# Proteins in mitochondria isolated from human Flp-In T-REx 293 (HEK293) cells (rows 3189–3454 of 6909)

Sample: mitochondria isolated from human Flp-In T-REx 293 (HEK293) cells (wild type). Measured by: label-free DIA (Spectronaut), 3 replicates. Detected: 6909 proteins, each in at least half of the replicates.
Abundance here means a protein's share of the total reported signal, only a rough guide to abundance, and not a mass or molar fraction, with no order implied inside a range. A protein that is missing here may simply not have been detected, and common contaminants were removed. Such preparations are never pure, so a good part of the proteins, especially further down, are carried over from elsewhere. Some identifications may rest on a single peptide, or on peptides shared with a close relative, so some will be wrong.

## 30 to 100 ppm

| gene name | protein id | description |
| --- | --- | --- |
| AARS1 | P49588 | Alanine--tRNA ligase, cytoplasmic |
| ACTR10 | Q9NZ32 | Actin-related protein 10 |
| ADCY9 | O60503 | Adenylate cyclase type 9 |
| AHCYL1 | O43865 | S-adenosylhomocysteine hydrolase-like protein 1 |
| AK1 | P00568 | Adenylate kinase isoenzyme 1 |
| AKAP12 | Q02952 | A-kinase anchor protein 12 |
| ALDH1L2 | Q3SY69 | Mitochondrial 10-formyltetrahydrofolate dehydrogenase |
| ANKH | Q9HCJ1 | Mineralization regulator ANKH |
| AP1S2 | P56377 | AP-1 complex subunit sigma-2 |
| AP3B1 | O00203 | AP-3 complex subunit beta-1 |
| AP3M1 | Q9Y2T2 | AP-3 complex subunit mu-1 |
| APOE | P02649 | Apolipoprotein E |
| ARFGAP2 | Q8N6H7 | ADP-ribosylation factor GTPase-activating protein 2 |
| ARFGAP3 | Q9NP61 | ADP-ribosylation factor GTPase-activating protein 3 |
| ARHGAP17 | Q68EM7 | Rho GTPase-activating protein 17 |
| ARHGEF25 | Q86VW2 | Rho guanine nucleotide exchange factor 25 |
| ARHGEF7 | Q14155 | Rho guanine nucleotide exchange factor 7 |
| ARL1 | P40616 | ADP-ribosylation factor-like protein 1 |
| ARMCX3 | Q9UH62 | Armadillo repeat-containing X-linked protein 3 |
| ARSB | P15848 | Arylsulfatase B |
| ATRN | O75882 | Attractin |
| B4GALT1 | P15291 | Beta-1,4-galactosyltransferase 1 |
| BABAM2 | Q9NXR7 | BRISC and BRCA1-A complex member 2 |
| BACE2 | Q9Y5Z0 | Beta-secretase 2 |
| BCAP29 | Q9UHQ4 | B-cell receptor-associated protein 29 |
| BLMH | Q13867 | Bleomycin hydrolase |
| BLOC1S3 | Q6QNY0 | Biogenesis of lysosome-related organelles complex 1 subunit 3 |
| BPNT1 | O95861 | 3'(2'),5'-bisphosphate nucleotidase 1 |
| BRD2 | P25440 | Bromodomain-containing protein 2 |
| BTF3 | P20290 | Transcription factor BTF3 |
| C22orf39 | Q6P5X5 | Synaptic plasticity regulator PANTS |
| C9orf78 | Q9NZ63 | Splicing factor C9orf78 |
| CABLES1 | Q8TDN4 | CDK5 and ABL1 enzyme substrate 1 |
| CANT1 | Q8WVQ1 | Soluble calcium-activated nucleotidase 1 |
| CCDC14 | Q49A88 | Coiled-coil domain-containing protein 14 |
| CCDC43 | Q96MW1 | Coiled-coil domain-containing protein 43 |
| CCDC93 | Q567U6 | Coiled-coil domain-containing protein 93 |
| CDC5L | Q99459 | Cell division cycle 5-like protein |
| CDHR1 | Q96JP9 | Cadherin-related family member 1 |
| CDK5 | Q00535 | Cyclin-dependent kinase 5 |
| CEP41 | Q9BYV8 | Centrosomal protein of 41 kDa |
| CEP55 | Q53EZ4 | Centrosomal protein of 55 kDa |
| CETN2 | P41208 | Centrin-2 |
| CHAF1A | Q13111 | Chromatin assembly factor 1 subunit A |
| CHD4 | Q14839 | Chromodomain-helicase-DNA-binding protein 4 |
| CNOT8 | Q9UFF9 | CCR4-NOT transcription complex subunit 8 |
| CNOT9 | Q92600 | CCR4-NOT transcription complex subunit 9 |
| COLEC12 | Q5KU26 | Collectin-12 |
| COMMD10 | Q9Y6G5 | COMM domain-containing protein 10 |
| COX10 | Q12887 | Protoheme IX farnesyltransferase, mitochondrial |
| CPE | P16870 | Carboxypeptidase E |
| CRAT | P43155 | Carnitine O-acetyltransferase |
| CSNK1G1 | Q9HCP0 | Casein kinase I isoform gamma-1 |
| CSNK2A2 | P19784 | Casein kinase II subunit alpha' |
| CTDNEP1 | O95476 | CTD nuclear envelope phosphatase 1 |
| CTNNAL1 | Q9UBT7 | Alpha-catulin |
| CYP20A1 | Q6UW02 | Cytochrome P450 20A1 |
| CYTH3/CYTH2 | O43739 | Cytohesin-3 |
| DCBLD1 | Q8N8Z6 | Discoidin, CUB and LCCL domain-containing protein 1 |
| DCP1A | Q9NPI6 | mRNA-decapping enzyme 1A |
| DCTN4 | Q9UJW0 | Dynactin subunit 4 |
| DMAC2 | Q9NW81 | Distal membrane-arm assembly complex protein 2 |
| DRAP1 | Q14919 | Dr1-associated corepressor |
| DVL3 | Q92997 | Segment polarity protein dishevelled homolog DVL-3 |
| EGLN1 | Q9GZT9 | Egl nine homolog 1 |
| EIF2B1 | Q14232 | Translation initiation factor eIF2B subunit alpha |
| EIPR1 | Q53HC9 | EARP and GARP complex-interacting protein 1 |
| EMC9 | Q9Y3B6 | ER membrane protein complex subunit 9 |
| EPPK1 | P58107 | Epiplakin |
| ERLEC1 | Q96DZ1 | Endoplasmic reticulum lectin 1 |
| EXOSC5 | Q9NQT4 | Exosome complex component RRP46 |
| EXOSC6 | Q5RKV6 | Exosome complex component MTR3 |
| FADS1 | O60427 | Acyl-CoA (8-3)-desaturase |
| FAM50A | Q14320 | Protein FAM50A |
| FBXO17 | Q96EF6 | F-box only protein 17 |
| FBXO7 | Q9Y3I1 | F-box only protein 7 |
| FIP1L1 | Q6UN15 | Pre-mRNA 3'-end-processing factor FIP1 |
| FOXRED2 | Q8IWF2 | FAD-dependent oxidoreductase domain-containing protein 2 |
| GALNS | P34059 | N-acetylgalactosamine-6-sulfatase |
| GALNT3 | Q14435 | Polypeptide N-acetylgalactosaminyltransferase 3 |
| GEMIN5 | Q8TEQ6 | Gem-associated protein 5 |
| GIGYF2 | Q6Y7W6 | GRB10-interacting GYF protein 2 |
| GNL3 | Q9BVP2 | Guanine nucleotide-binding protein-like 3 |
| GNPTG | Q9UJJ9 | N-acetylglucosamine-1-phosphotransferase subunit gamma |
| GOLGA1 | Q92805 | Golgin subfamily A member 1 |
| GOLGA4 | Q13439 | Golgin subfamily A member 4 |
| GPAT3 | Q53EU6 | Glycerol-3-phosphate acyltransferase 3 |
| GPR180 | Q86V85 | Integral membrane protein GPR180 |
| GRN | P28799 | Progranulin |
| GRWD1 | Q9BQ67 | Glutamate-rich WD repeat-containing protein 1 |
| GTPBP6 | O43824 | Putative GTP-binding protein 6 |
| GULP1 | Q9UBP9 | PTB domain-containing engulfment adapter protein 1 |
| GXYLT1 | Q4G148 | Glucoside xylosyltransferase 1 |
| HAUS8 | Q9BT25 | HAUS augmin-like complex subunit 8 |
| HERPUD1 | Q15011 | Homocysteine-responsive endoplasmic reticulum-resident ubiquitin-like domain member 1 protein |
| HSPBP1 | Q9NZL4 | Hsp70-binding protein 1 |
| HYCC1 | Q9BYI3 | Hyccin |
| IDE | P14735 | Insulin-degrading enzyme |
| IL10RB | Q08334 | Interleukin-10 receptor subunit beta |
| ILK | Q13418 | Scaffold protein ILK |
| ILKAP | Q9H0C8 | Integrin-linked kinase-associated serine/threonine phosphatase 2C |
| IMPDH1 | P20839 | Inosine-5'-monophosphate dehydrogenase 1 |
| INPP5A | Q14642 | Inositol polyphosphate-5-phosphatase A |
| IRF2BP1 | Q8IU81 | Interferon regulatory factor 2-binding protein 1 |
| JPH1 | Q9HDC5 | Junctophilin-1 |
| KCNK1 | O00180 | Potassium channel subfamily K member 1 |
| KHDRBS3 | O75525 | KH domain-containing, RNA-binding, signal transduction-associated protein 3 |
| KIAA1191 | Q96A73 | Putative monooxygenase p33MONOX |
| KIRREL1 | Q96J84 | Kin of IRRE-like protein 1 |
| LDAH | Q9H6V9 | Lipid droplet-associated hydrolase |
| LHFPL2 | Q6ZUX7 | LHFPL tetraspan subfamily member 2 protein |
| LIMD2 | Q9BT23 | LIM domain-containing protein 2 |
| LIMS1 | P48059 | LIM and senescent cell antigen-like-containing domain protein 1 |
| LIN28B | Q6ZN17 | Protein lin-28 homolog B |
| LRRC8C | Q8TDW0 | Volume-regulated anion channel subunit LRRC8C |
| LRRFIP2 | Q9Y608 | Leucine-rich repeat flightless-interacting protein 2 |
| LYPLA2 | O95372 | Acyl-protein thioesterase 2 |
| LZTS2 | Q9BRK4 | Leucine zipper putative tumor suppressor 2 |
| MAD2L1 | Q13257 | Mitotic spindle assembly checkpoint protein MAD2A |
| MAN1B1 | Q9UKM7 | Endoplasmic reticulum mannosyl-oligosaccharide 1,2-alpha-mannosidase |
| MAP1S | Q66K74 | Microtubule-associated protein 1S |
| MAPRE2 | Q15555 | Microtubule-associated protein RP/EB family member 2 |
| MARK3 | P27448 | MAP/microtubule affinity-regulating kinase 3 |
| MCM4 | P33991 | DNA replication licensing factor MCM4 |
| MCUB | Q9NWR8 | Calcium uniporter regulatory subunit MCUb, mitochondrial |
| METTL3 | Q86U44 | N(6)-adenosine-methyltransferase catalytic subunit METTL3 |
| MLST8 | Q9BVC4 | Target of rapamycin complex subunit LST8 |
| MT-CO3 | P00414 | Cytochrome c oxidase subunit 3 |
| MTERF4 | Q7Z6M4 | Transcription termination factor 4, mitochondrial |
| MTIF3 | Q9H2K0 | Translation initiation factor IF-3, mitochondrial |
| MTO1 | Q9Y2Z2 | 5-taurinomethyluridine-[tRNA] synthase subunit MTO1, mitochondrial |
| MTRF1 | O75570 | Peptide chain release factor 1, mitochondrial |
| MTRFR | Q9H3J6 | Mitochondrial translation release factor in rescue |
| MYO19 | Q96H55 | Unconventional myosin-XIX |
| NAA10 | P41227 | N-alpha-acetyltransferase 10 |
| NAA25 | Q14CX7 | N-alpha-acetyltransferase 25, NatB auxiliary subunit |
| NCAPH | Q15003 | Condensin complex subunit 2 |
| NEDD1 | Q8NHV4 | Protein NEDD1 |
| NID2 | Q14112 | Nidogen-2 |
| NOB1 | Q9ULX3 | RNA-binding protein NOB1 |
| NOL9 | Q5SY16 | Polynucleotide 5'-hydroxyl-kinase NOL9 |
| NOP58 | Q9Y2X3 | Nucleolar protein 58 |
| NR2F1/NR2F2 | P10589 | COUP transcription factor 1 |
| NRM | Q8IXM6 | Nurim |
| NSFL1C | Q9UNZ2 | NSFL1 cofactor p47 |
| NT5C2 | P49902 | Cytosolic purine 5'-nucleotidase |
| NUDCD2 | Q8WVJ2 | NudC domain-containing protein 2 |
| NUP37 | Q8NFH4 | Nucleoporin Nup37 |
| OCRL | Q01968 | Inositol polyphosphate 5-phosphatase OCRL |
| OSBPL11 | Q9BXB4 | Oxysterol-binding protein-related protein 11 |
| PARD6G | Q9BYG4 | Partitioning defective 6 homolog gamma |
| PARN | O95453 | Poly(A)-specific ribonuclease PARN |
| PARP16 | Q8N5Y8 | Protein mono-ADP-ribosyltransferase PARP16 |
| PATL1 | Q86TB9 | Protein PAT1 homolog 1 |
| PCBD1 | P61457 | Pterin-4-alpha-carbinolamine dehydratase |
| PCNT | O95613 | Pericentrin |
| PDE8A | O60658 | High affinity cAMP-specific and IBMX-insensitive 3',5'-cyclic phosphodiesterase 8A |
| PECR | Q9BY49 | Peroxisomal trans-2-enoyl-CoA reductase |
| PHYH | O14832 | Phytanoyl-CoA dioxygenase, peroxisomal |
| PIGW | Q7Z7B1 | Glucosaminyl-phosphatidylinositol-acyltransferase PIGW |
| PIP4K2B | P78356 | Phosphatidylinositol 5-phosphate 4-kinase type-2 beta |
| PLXNB1 | O43157 | Plexin-B1 |
| PLXND1 | Q9Y4D7 | Plexin-D1 |
| POLDIP3 | Q9BY77 | Polymerase delta-interacting protein 3 |
| POLR2C | P19387 | DNA-directed RNA polymerase II subunit RPB3 |
| POLR2E | P19388 | DNA-directed RNA polymerases I, II, and III subunit RPABC1 |
| POMGNT1 | Q8WZA1 | Protein O-linked-mannose beta-1,2-N-acetylglucosaminyltransferase 1 |
| POMK | Q9H5K3 | Protein O-mannose kinase |
| POU2F1 | P14859 | POU domain, class 2, transcription factor 1 |
| PPIL1 | Q9Y3C6 | Peptidyl-prolyl cis-trans isomerase-like 1 |
| PPP1R3F | Q6ZSY5 | Protein phosphatase 1 regulatory subunit 3F |
| PPP2R2A | P63151 | Serine/threonine-protein phosphatase 2A 55 kDa regulatory subunit B alpha isoform |
| PPP2R5E | Q16537 | Serine/threonine-protein phosphatase 2A 56 kDa regulatory subunit epsilon isoform |
| PRKAB2 | O43741 | 5'-AMP-activated protein kinase subunit beta-2 |
| PRKCI | P41743 | Protein kinase C iota type |
| PRPF6 | O94906 | Pre-mRNA-processing factor 6 |
| PSEN2 | P49810 | Presenilin-2 |
| PSMC1 | P62191 | 26S proteasome regulatory subunit 4 |
| PSMC3 | P17980 | 26S proteasome regulatory subunit 6A |
| PSMD13 | Q9UNM6 | 26S proteasome non-ATPase regulatory subunit 13 |
| PSMD3 | O43242 | 26S proteasome non-ATPase regulatory subunit 3 |
| PTPN2 | P17706 | Tyrosine-protein phosphatase non-receptor type 2 |
| QTRT2 | Q9H974 | Queuine tRNA-ribosyltransferase accessory subunit 2 |
| RAB38 | P57729 | Ras-related protein Rab-38 |
| RAB3B | P20337 | Ras-related protein Rab-3B |
| RAD23A | P54725 | UV excision repair protein RAD23 homolog A |
| RBFOX2 | O43251 | RNA binding protein fox-1 homolog 2 |
| RBM22 | Q9NW64 | Pre-mRNA-splicing factor RBM22 |
| REEP3 | Q6NUK4 | Receptor expression-enhancing protein 3 |
| RETSAT | Q6NUM9 | All-trans-retinol 13,14-reductase |
| RFC5 | P40937 | Replication factor C subunit 5 |
| RHBDF2 | Q6PJF5 | Inactive rhomboid protein 2 |
| RING1 | Q06587 | E3 ubiquitin-protein ligase RING1 |
| RMND1 | Q9NWS8 | Required for meiotic nuclear division protein 1 homolog |
| RNF126 | Q9BV68 | E3 ubiquitin-protein ligase RNF126 |
| RRM1 | P23921 | Ribonucleoside-diphosphate reductase large subunit |
| RRM2 | P31350 | Ribonucleoside-diphosphate reductase subunit M2 |
| RTN4R | Q9BZR6 | Reticulon-4 receptor |
| RUSF1 | Q96GQ5 | RUS family member 1 |
| S100A13 | Q99584 | Protein S100-A13 |
| SCAF4 | O95104 | SR-related and CTD-associated factor 4 |
| SCFD2 | Q8WU76 | Sec1 family domain-containing protein 2 |
| SDE2 | Q6IQ49 | Splicing regulator SDE2 |
| SDK1 | Q7Z5N4 | Protein sidekick-1 |
| SEL1L | Q9UBV2 | Protein sel-1 homolog 1 |
| SENP2 | Q9HC62 | Sentrin-specific protease 2 |
| SGPP2 | Q8IWX5 | Sphingosine-1-phosphate phosphatase 2 |
| SH3BGRL | O75368 | Adapter SH3BGRL |
| SH3BP4 | Q9P0V3 | SH3 domain-binding protein 4 |
| SH3GLB2 | Q9NR46 | Endophilin-B2 |
| SHTN1 | A0MZ66 | Shootin-1 |
| SLC15A4 | Q8N697 | Solute carrier family 15 member 4 |
| SLC20A2 | Q08357 | Sodium-dependent phosphate transporter 2 |
| SLC25A29 | Q8N8R3 | Mitochondrial basic amino acids transporter |
| SLC25A46 | Q96AG3 | Mitochondrial outer membrane protein SLC25A46 |
| SLC31A1 | O15431 | High affinity copper uptake protein 1 |
| SLC35A1 | P78382 | CMP-sialic acid transporter |
| SLC41A3 | Q96GZ6 | Solute carrier family 41 member 3 |
| SLC4A2 | P04920 | Anion exchange protein 2 |
| SLC7A11 | Q9UPY5 | Cystine/glutamate transporter |
| SLC9A6 | Q92581 | Sodium/hydrogen exchanger 6 |
| SMAD4 | Q13485 | Mothers against decapentaplegic homolog 4 |
| SMARCD2 | Q92925 | SWI/SNF-related matrix-associated actin-dependent regulator of chromatin subfamily D member 2 |
| SMIM13 | P0DJ93 | Small integral membrane protein 13 |
| SMS | P52788 | Spermine synthase |
| SON | P18583 | Protein SON |
| SREK1 | Q8WXA9 | Splicing regulatory glutamine/lysine-rich protein 1 |
| SRP68 | Q9UHB9 | Signal recognition particle subunit SRP68 |
| SSX2IP | Q9Y2D8 | Afadin- and alpha-actinin-binding protein |
| STOM | P27105 | Stomatin |
| TBCE | Q15813 | Tubulin-specific chaperone E |
| TCTN2 | Q96GX1 | Tectonic-2 |
| TES | Q9UGI8 | Testin |
| TIAM1 | Q13009 | Rho guanine nucleotide exchange factor TIAM1 |
| TMA16 | Q96EY4 | Translation machinery-associated protein 16 |
| TMED3 | Q9Y3Q3 | Transmembrane emp24 domain-containing protein 3 |
| TMEM120B | A0PK00 | Transmembrane protein 120B |
| TMEM209 | Q96SK2 | Transmembrane protein 209 |
| TMEM38B | Q9NVV0 | Trimeric intracellular cation channel type B |
| TMEM50A | O95807 | Transmembrane protein 50A |
| TOP2B | Q02880 | DNA topoisomerase 2-beta |
| TP53BP2 | Q13625 | Apoptosis-stimulating of p53 protein 2 |
| TRIP13 | Q15645 | Pachytene checkpoint protein 2 homolog |
| TUBB4A | P04350 | Tubulin beta-4A chain |
| TXNL1 | O43396 | Thioredoxin-like protein 1 |
| TYRO3 | Q06418 | Tyrosine-protein kinase receptor TYRO3 |
| UBE2O | Q9C0C9 | (E3-independent) E2 ubiquitin-conjugating enzyme |
| UBQLN2 | Q9UHD9 | Ubiquilin-2 |
| UCHL5 | Q9Y5K5 | Ubiquitin carboxyl-terminal hydrolase isozyme L5 |
| UHRF1 | Q96T88 | E3 ubiquitin-protein ligase UHRF1 |
| UNC119B | A6NIH7 | Protein unc-119 homolog B |
| UXT | Q9UBK9 | Protein UXT |
| VEZT | Q9HBM0 | Vezatin |
| VMA12 | Q8N511 | Vacuolar ATPase assembly protein VMA12 |
| VPS13A | Q96RL7 | Intermembrane lipid transfer protein VPS13A |
| VPS26B | Q4G0F5 | Vacuolar protein sorting-associated protein 26B |
| WDR45B | Q5MNZ6 | WD repeat domain phosphoinositide-interacting protein 3 |
| WDR59 | Q6PJI9 | GATOR2 complex protein WDR59 |
| WNK1 | Q9H4A3 | Serine/threonine-protein kinase WNK1 |
| XPR1 | Q9UBH6 | Solute carrier family 53 member 1 |
| ZC3H15 | Q8WU90 | Zinc finger CCCH domain-containing protein 15 |
| ZDHHC18 | Q9NUE0 | Palmitoyltransferase ZDHHC18 |
| ZDHHC2 | Q9UIJ5 | Palmitoyltransferase ZDHHC2 |
| ZDHHC20 | Q5W0Z9 | Palmitoyltransferase ZDHHC20 |
| ZFYVE21 | Q9BQ24 | Zinc finger FYVE domain-containing protein 21 |
| ZNF598 | Q86UK7 | E3 ubiquitin-protein ligase ZNF598 |